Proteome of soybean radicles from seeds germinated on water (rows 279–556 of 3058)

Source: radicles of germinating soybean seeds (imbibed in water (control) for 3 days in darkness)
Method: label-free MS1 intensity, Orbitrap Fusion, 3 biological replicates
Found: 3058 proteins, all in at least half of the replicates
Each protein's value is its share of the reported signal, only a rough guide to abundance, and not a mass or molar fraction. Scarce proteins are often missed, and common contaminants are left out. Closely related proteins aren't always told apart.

279. GLYMA_06G135800 (60S acidic ribosomal protein P1) | 0.07%
280. GLYMA_11G241700 (Core Histone H2A/H2B/H3 domain-containing protein) | 0.07%
281. LOC100788486 (AAA+ ATPase domain-containing protein) | 0.07%
282. GLYMA_11G105900 (CSD domain-containing protein) | 0.07%
283. C6TGF3 (PCI domain-containing protein) | 0.069%
284. ALAAT1 (alanine transaminase) | 0.069%
285. LOC100127411 (Profilin) | 0.068%
286. Q8W198 (Phosphate transporter) | 0.068%
287. C6SVZ7 (glutathione transferase) | 0.068%
288. LOC100776647 (Subtilisin-like protease) | 0.068%
289. GLYMA_02G028400 (Uncharacterized protein) | 0.068%
290. LOC100797489 (Methylenetetrahydrofolate reductase) | 0.068%
291. LOC100820387 (Proteasome subunit alpha type) | 0.068%
292. GLYMA_14G176900 (14-3-3 protein SGF14k) | 0.068%
293. GLYMA_11G252800 (DUF1264 domain-containing protein) | 0.068%
294. LOC100783078 (isopentenyl-diphosphate Delta-isomerase) | 0.068%
295. GLYMA_04G226900 (Large ribosomal subunit protein uL6 alpha-beta domain-containing protein) | 0.068%
296. LOC100805016 (Uncharacterized protein) | 0.067%
297. GLYMA_05G213800 (V-type proton ATPase subunit E) | 0.066%
298. LOC100802040 (Uncharacterized protein) | 0.066%
299. GLYMA_03G211000 (Ribosomal protein L19) | 0.066%
300. LOC100814417 (Coatomer subunit beta) | 0.065%
301. GLYMA_13G267900 (Uncharacterized protein) | 0.065%
302. LOC100499738 (Proteasome subunit beta) | 0.065%
303. LOC100306505 (UspA domain-containing protein) | 0.065%
304. G0T440 (Purple acid phosphatase) | 0.065%
305. LOC100791799 (Delta(24)-sterol reductase) | 0.065%
306. GLYMA_15G105600 (Peroxiredoxin) | 0.065%
307. GLYMA_13G258500 (Peptidylprolyl isomerase) | 0.065%
308. LOC100305583 (60S ribosomal protein L31) | 0.064%
309. GLYMA_03G168700 (S-(hydroxymethyl)glutathione dehydrogenase) | 0.064%
310. LOC100527190 (Ribosomal protein L13a) | 0.064%
311. H-1 (Ferritin) | 0.064%
312. LOC100499850 (60S ribosomal protein L37a) | 0.064%
313. LOC100813735 (Polyadenylate-binding protein) | 0.063%
314. LOC100808526 (alpha-D-xyloside xylohydrolase) | 0.063%
315. GLYMA_11G153800 (Annexin) | 0.063%
316. LOC100785637 (NADPH-protochlorophyllide oxidoreductase) | 0.063%
317. LOC100782924 (Glyceraldehyde-3-phosphate dehydrogenase) | 0.063%
318. GLYMA_19G240400 (Superoxide dismutase) | 0.063%
319. LOC100499963 (Ribosomal eL28/Mak16 domain-containing protein) | 0.063%
320. LOC100789000 (Actin) | 0.062%
321. GLYMA_10G039000 (Succinate--CoA ligase) | 0.062%
322. LOC100305517 (Glutaredoxin) | 0.062%
323. LOC100799779 (26S proteasome non-ATPase regulatory subunit 2 homolog) | 0.062%
324. C6TCF6 (Ribosomal protein eL8/eL30/eS12/Gadd45 domain-containing protein) | 0.062%
325. lox7 (Lipoxygenase) | 0.062%
326. GLYMA_09G010000 (Fumarylacetoacetase) | 0.061%
327. LOC100779787 (AAA+ ATPase domain-containing protein) | 0.061%
328. LOC100812783 (AAA+ ATPase domain-containing protein) | 0.061%
329. GLYMA_10G155300 (Uncharacterized protein) | 0.061%
330. LOC100786978 (2-oxoglutarate dehydrogenase, mitochondrial) | 0.06%
331. LOC100782747 (pyruvate decarboxylase) | 0.059%
332. LOC100806710 (Uncharacterized protein) | 0.059%
333. LOC100816763 (proline--tRNA ligase) | 0.059%
334. LOC100305798 (60S ribosomal protein L34) | 0.059%
335. LOC100790393 (MPN domain-containing protein) | 0.058%
336. LOC100784701 (Coatomer subunit alpha) | 0.058%
337. LOC100802045 (Sucrose synthase) | 0.058%
338. LOC100804624 (Xylose isomerase) | 0.057%
339. GLYMA_17G261700 (Catalase) | 0.057%
340. LOC100808498 (Importin subunit alpha) | 0.057%
341. LOC100798849 (Tubulin beta chain) | 0.056%
342. LOC100788248 (Chaperonin CPN60-2, mitochondrial) | 0.056%
343. LOC100811840 (ATP synthase 24 kDa subunit, mitochondrial) | 0.056%
344. CG-alpha-1 (Beta-conglycinin alpha subunit) | 0.056%
345. LOC100818379 (Succinate dehydrogenase [ubiquinone] flavoprotein subunit, mitochondrial) | 0.056%
346. LOC100783333 (Uncharacterized protein) | 0.056%
347. LOC100801405 (Aminotransferase class I/classII large domain-containing protein) | 0.056%
348. LOC100818233 (Osmotin-like protein) | 0.056%
349. LOC100778498 (Proteasome subunit beta) | 0.056%
350. LOC100499796 (ATP synthase subunit O, mitochondrial) | 0.056%
351. EF1Bgamma2 (EF1Bgamma class glutathione S-transferase) | 0.056%
352. C6TFB8 (Dehydroascorbate reductase) | 0.056%
353. GLYMA_04G221400 (40S ribosomal protein S26) | 0.056%
354. GLYMA_16G045000 (Xyloglucan endotransglucosylase/hydrolase) | 0.056%
355. GLYMA_08G042300 (40S ribosomal protein S15) | 0.055%
356. LOC100785671 (26S proteasome non-ATPase regulatory subunit 5) | 0.055%
357. GLYMA_18G138900 (Proteasome subunit beta) | 0.055%
358. C6SWQ4 (Proteasome subunit beta) | 0.054%
359. LOC100305936 (Large ribosomal subunit protein uL15/eL18 domain-containing protein) | 0.054%
360. LOC547631 (Cysteine synthase) | 0.054%
361. IFS2 (Isoflavone synthase) | 0.054%
362. LOC100807226 (DJ-1/PfpI domain-containing protein) | 0.054%
363. GLYMA_11G117600 (RRM domain-containing protein) | 0.054%
364. GLYMA_09G231200 (Putative calmodulin-binding protein) | 0.053%
365. LOC100813501 (Obg-like ATPase 1) | 0.053%
366. LOC100802974 (ADP/ATP translocase) | 0.053%
367. LOC100782933 (Uncharacterized protein) | 0.052%
368. LOC100527475 (Nucleoside diphosphate kinase) | 0.052%
369. LOC100797622 (STI1/HOP DP domain-containing protein) | 0.052%
370. LOC100817735 (UspA domain-containing protein) | 0.052%
371. LOC100794411 (Peptidylprolyl isomerase) | 0.051%
372. LOC100814078 (malate dehydrogenase) | 0.051%
373. GLYMA_15G038100 (Triose-phosphate isomerase) | 0.05%
374. LOC100802514 (AAA+ ATPase domain-containing protein) | 0.05%
375. LOC100785835 (PCI domain-containing protein) | 0.05%
376. GLYMA_05G008100 (NADH-cytochrome b5 reductase) | 0.05%
377. LOC100793227 (Prohibitin) | 0.05%
378. LOC100781418 (Citrate synthase) | 0.05%
379. LOC100800911 (Caffeoyl-CoA O-methyltransferase) | 0.05%
380. GLYMA_16G088200 (Peptidylprolyl isomerase) | 0.049%
381. LOC548082 (Glutamine synthetase) | 0.049%
382. GLYMA_12G039900 (Nascent polypeptide-associated complex subunit beta) | 0.049%
383. GLYMA_02G005500 (Malate dehydrogenase) | 0.049%
384. LOC100527647 (40S ribosomal protein S19) | 0.049%
385. LOC100780895 (Cupin type-1 domain-containing protein) | 0.048%
386. gGmpm9 (Maturation protein) | 0.048%
387. LOC100813657 (ATP synthase subunit gamma) | 0.048%
388. LOC100792921 (Proteasome subunit alpha type) | 0.048%
389. LOC547792 (Aspartate aminotransferase) | 0.048%
390. LOC100795409 (Transmembrane protein 214-A) | 0.048%
391. LOC100783650 (26S proteasome regulatory subunit 6B homolog) | 0.048%
392. GLYMA_01G057100 (UDP-glucose 6-dehydrogenase) | 0.048%
393. LOC100776168 (AAA+ ATPase domain-containing protein) | 0.047%
394. LOC100807194 (acetyl-CoA C-acyltransferase) | 0.047%
395. LOC100527779 (Uncharacterized protein) | 0.047%
396. LOC100796232 (RNA helicase) | 0.047%
397. LOC100780392 (E1 ubiquitin-activating enzyme) | 0.047%
398. LOC100305671 (60S ribosomal protein L35) | 0.046%
399. GLYMA_19G114500 (5-methyltetrahydropteroyltriglutamate--homocysteine S-methyltransferase) | 0.046%
400. GLYMA_03G260900 (Uncharacterized protein) | 0.046%
401. LOC100810990 (Complex III subunit II) | 0.046%
402. LOC100789362 (Coatomer subunit gamma) | 0.045%
403. F8SMC4 (1-aminocyclopropane-1-carboxylate oxidase) | 0.045%
404. LOC100776864 (NAD(P)-binding domain-containing protein) | 0.045%
405. LOC100811095 (UDP-glucuronate decarboxylase) | 0.045%
406. LOC100804300 (UspA domain-containing protein) | 0.045%
407. LOC100783037 (Beta-glucosidase) | 0.045%
408. LOC100809553 (pyruvate decarboxylase) | 0.045%
409. LOC100305849 (Uncharacterized protein) | 0.045%
410. LOC100790425 (26S proteasome non-ATPase regulatory subunit 1 homolog) | 0.045%
411. LOC100807657 (Hyaluronan/mRNA-binding protein domain-containing protein) | 0.045%
412. accC-2 (Biotin carboxylase) | 0.045%
413. LOC100781297 (Probable voltage-gated potassium channel subunit beta) | 0.045%
414. LOC100791967 (NAC-A/B domain-containing protein) | 0.044%
415. LOC100802732 (Fructose-bisphosphate aldolase) | 0.044%
416. LOC100784099 (protein-synthesizing GTPase) | 0.044%
417. LOC100779355 (Phosphoserine aminotransferase) | 0.044%
418. LOC100813194 (Beta-glucosidase) | 0.044%
419. LOC100305473 (Ribosomal protein L15) | 0.044%
420. LOC100499973 (Bet v I/Major latex protein domain-containing protein) | 0.044%
421. LOC100811385 (Polyadenylate-binding protein) | 0.043%
422. LOC100794675 (RRM domain-containing protein) | 0.043%
423. LOC100816053 (Glycosyltransferase) | 0.043%
424. LOC100802271 (Pyruvate kinase) | 0.042%
425. GLYMA_20G167600 (40S ribosomal protein S18) | 0.042%
426. GSTa (Tau class glutathione S-transferase) | 0.042%
427. LOC100804739 (Leucine rich repeat protein) | 0.042%
428. LOC100814825 (Hyaluronan/mRNA-binding protein domain-containing protein) | 0.042%
429. P26690 (NAD(P)H-dependent 6'-deoxychalcone synthase) | 0.042%
430. LOC100499761 (Uncharacterized protein) | 0.042%
431. LOC100789296 (MI domain-containing protein) | 0.042%
432. LOC100808747 (40S ribosomal protein S3a) | 0.041%
433. LOC100816306 (PdxS/SNZ N-terminal domain-containing protein) | 0.041%
434. GLYMA_04G227400 (NAC-A/B domain-containing protein) | 0.041%
435. LOC100799149 (dihydrolipoyllysine-residue succinyltransferase) | 0.041%
436. WBb98N11.9 (WBb98N11.9 protein) | 0.041%
437. LOC100791896 (Prohibitin) | 0.041%
438. GLYMA_08G051200 (Tr-type G domain-containing protein) | 0.041%
439. C6SXA0 (RRM domain-containing protein) | 0.041%
440. LOC100805702 (Cysteine proteinase) | 0.041%
441. LOC100527532 (Fructose-bisphosphate aldolase) | 0.04%
442. LOC100782355 (Uncharacterized protein) | 0.04%
443. LOC100170736 ((S)-2-hydroxy-acid oxidase) | 0.04%
444. PM31 (Seed maturation protein PM31) | 0.04%
445. LOC100790268 (adenylate kinase) | 0.04%
446. LOC100804290 (Alpha-galactosidase) | 0.04%
447. Gmppc2 (Phosphoenolpyruvate carboxylase) | 0.039%
448. GLYMA_05G037500 (1-deoxy-D-xylulose-5-phosphate reductoisomerase) | 0.039%
449. LOC100796372 (Co-chaperone protein p23) | 0.039%
450. LOC100775446 (Peptidase A1 domain-containing protein) | 0.039%
451. LOC100789844 (Phytocyanin domain-containing protein) | 0.039%
452. LOC100800510 (EF-hand domain-containing protein) | 0.039%
453. LOC100783639 (K Homology domain-containing protein) | 0.039%
454. GLYMA_12G010300 (Sec16 Sec23-binding domain-containing protein) | 0.039%
455. LOC100817577 (Pyruvate dehydrogenase E1 component subunit beta) | 0.039%
456. WBb225L1.16 (WBb225L1.16 protein) | 0.038%
457. OAS-TL1 (Cysteine synthase) | 0.038%
458. GLYMA_11G102100 (Alanine--tRNA ligase) | 0.038%
459. D-II (Bowman-Birk serine protease inhibitors family domain-containing protein) | 0.038%
460. LOC100794066 (UTP--glucose-1-phosphate uridylyltransferase) | 0.038%
461. LOC100778218 (Acetyltransferase component of pyruvate dehydrogenase complex) | 0.038%
462. LOC100789860 (Protein transport protein SEC23) | 0.038%
463. GSTL7 (Lambda class glutathione S-transferase) | 0.038%
464. LOC100812652 (threonine--tRNA ligase) | 0.038%
465. GLYMA_05G114900 (Elongation factor 1-alpha) | 0.038%
466. C6T9M0 (argininosuccinate synthase) | 0.037%
467. AKR1 (Probable aldo-keto reductase 1) | 0.037%
468. odc2 (Ornithine decarboxylase) | 0.037%
469. C6TFM1 (Cysteine proteinase) | 0.037%
470. LOC100812453 (leucine--tRNA ligase) | 0.037%
471. LOC100817666 (Uncharacterized protein) | 0.037%
472. LOC100527742 (Trypsin inhibitor 26 kDa isoform) | 0.037%
473. C6TJB9 (Dienelactone hydrolase domain-containing protein) | 0.037%
474. C6TBG9 (Adenosine kinase) | 0.037%
475. C6SW63 (60S acidic ribosomal protein P1) | 0.037%
476. LOC100795507 (60S ribosomal protein L36) | 0.037%
477. LOC100806500 (NADP-dependent oxidoreductase domain-containing protein) | 0.037%
478. LOC100783948 (UDP-arabinopyranose mutase) | 0.037%
479. LOC100783463 (UDP-glucuronate decarboxylase) | 0.037%
480. GLYMA_08G348200 (Wound-induced basic protein) | 0.037%
481. LOC100809006 (Band 7 domain-containing protein) | 0.037%
482. LOC100819730 (Sucrose synthase) | 0.036%
483. PHYA2 (Phytochrome A-2) | 0.036%
484. LOC100306295 (Glutathione peroxidase) | 0.036%
485. GLYMA_03G055500 (ERBB-3 BINDING PROTEIN 1) | 0.036%
486. LOC100816213 (Serine hydroxymethyltransferase) | 0.036%
487. LOC100499803 (V-type proton ATPase subunit G) | 0.036%
488. LOC100802918 (40S ribosomal protein S24) | 0.036%
489. AOC3 (Allene oxide cyclase 3) | 0.036%
490. LOC100819758 (L-ascorbate oxidase) | 0.036%
491. LOC100819843 (UDP-glucuronate decarboxylase) | 0.036%
492. GY4 (Glycinin G4) | 0.036%
493. LOC100803796 (Eukaryotic translation initiation factor 3 subunit A) | 0.035%
494. LOC548079 (Proliferating cell nuclear antigen) | 0.035%
495. LOC100787663 (phosphopyruvate hydratase) | 0.035%
496. LOC100500031 (small monomeric GTPase) | 0.035%
497. GLYMA_12G088300 (Poly [ADP-ribose] polymerase) | 0.035%
498. LOC100811437 (Aminopeptidase) | 0.035%
499. GLYMA_09G022400 (Peroxidase) | 0.035%
500. LOC100798680 (Cell division cycle protein 48 homolog) | 0.035%
501. LOC100813906 (Malate synthase) | 0.035%
502. GLYMA_01G209400 (40S ribosomal protein S30) | 0.035%
503. LOC100782808 (RRM domain-containing protein) | 0.034%
504. GLYMA_08G150400 (Beta-glucosidase) | 0.034%
505. GLYMA_12G224800 (Proton pump-interactor 1) | 0.034%
506. CYP24 (Peptidyl-prolyl cis-trans isomerase) | 0.034%
507. LOC100798112 (Non-specific lipid-transfer protein) | 0.034%
508. IFR2 (Isoflavone reductase homolog 2) | 0.034%
509. Q948P5 (Ferritin-4, chloroplastic) | 0.034%
510. LOC100499852 (40S ribosomal protein S24) | 0.034%
511. LOC100806292 (RRM domain-containing protein) | 0.034%
512. GLYMA_16G073600 (Enoyl reductase (ER) domain-containing protein) | 0.034%
513. LOC100790223 (Protein disulfide-isomerase) | 0.034%
514. EU3 (Urease accessory protein G) | 0.034%
515. cope1 (Coatomer subunit epsilon) | 0.034%
516. LOC100812117 (40S ribosomal protein S16) | 0.034%
517. GLYMA_14G009300 (Glucose-1-phosphate adenylyltransferase) | 0.033%
518. LOC100789799 (arginase) | 0.033%
519. LOC100778174 (MPN domain-containing protein) | 0.033%
520. LOC100798307 (Uncharacterized protein) | 0.033%
521. C6SVN9 (ATP synthase subunit epsilon, mitochondrial) | 0.033%
522. LOC100802854 (Proteasome subunit alpha type) | 0.033%
523. LOC100805445 (Importin N-terminal domain-containing protein) | 0.033%
524. GLYMA_13G290900 (14-3-3 domain-containing protein) | 0.033%
525. LOC100306416 (Histone H3) | 0.033%
526. PM41 (Seed maturation protein PM41) | 0.033%
527. ACX1 (Acyl-coenzyme A oxidase) | 0.033%
528. LOC100799440 (Protein phosphatase 2A structural subunit) | 0.033%
529. LOC100790578 (Uncharacterized protein) | 0.032%
530. LOC100781643 (RmlD-like substrate binding domain-containing protein) | 0.032%
531. GLYMA_13G221500 (60S ribosomal protein L38) | 0.032%
532. C6THB9 (Uncharacterized protein) | 0.032%
533. LOC100793462 (Glucose-6-phosphate 1-dehydrogenase) | 0.032%
534. LOC100812707 (Uncharacterized protein) | 0.032%
535. GLYMA_02G255500 (60S acidic ribosomal protein P0) | 0.032%
536. LOC100170756 (Uncharacterized protein) | 0.032%
537. LOC100500068 (Histone H2A) | 0.031%
538. GLYMA_10G069800 (Lysine--tRNA ligase) | 0.031%
539. LOC100819698 (Peptidase A1 domain-containing protein) | 0.031%
540. GLYMA_11G150300 (Dirigent protein) | 0.031%
541. C6TBY4 (60S ribosomal protein L22-2) | 0.031%
542. GLYMA_20G051900 (L-ascorbate oxidase) | 0.031%
543. GLYMA_20G228100 (40S ribosomal protein S24) | 0.031%
544. GmPDIM (Protein disulfide isomerase family) | 0.031%
545. PM21 (Seed maturation protein PM21) | 0.031%
546. GLYMA_08G363800 (14-3-3 domain-containing protein) | 0.031%
547. LOC102663960 (galactinol--sucrose galactosyltransferase) | 0.031%
548. LOC100777334 (NTF2 domain-containing protein) | 0.031%
549. LOC100798079 (Uncharacterized protein) | 0.031%
550. SGF14f (SGF14f) | 0.031%
551. LOC100817464 (thioredoxin-dependent peroxiredoxin) | 0.031%
552. LOC100815570 (Uncharacterized protein) | 0.031%
553. LOC100810475 (Enoyl-[acyl-carrier-protein] reductase [NADH], chloroplastic) | 0.031%
554. LOC100795933 (Phosphoglycerate kinase) | 0.031%
555. LOC100803230 (Galactokinase) | 0.031%
556. LOC100805110 (Hyaluronan/mRNA-binding protein domain-containing protein) | 0.031%